## PF3D7_1037500 (Dynamin-like protein) in Plasmodium falciparum

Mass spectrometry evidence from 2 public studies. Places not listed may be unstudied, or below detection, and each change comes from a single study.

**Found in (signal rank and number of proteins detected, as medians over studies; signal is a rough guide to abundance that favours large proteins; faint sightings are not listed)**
gametocytes [rank 700 of 4300 (1 study)]
cultured cells [rank 1100 of 4100 (1 study)]
cultured cells (Plasmodium falciparum with Homo sapiens) [rank 1300 of 2500 (1 study)]

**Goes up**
Plasmodium falciparum parasites in cultured human red blood cells, whole cell lysate | GID2 knockout vs wild type | 2-fold (n=5)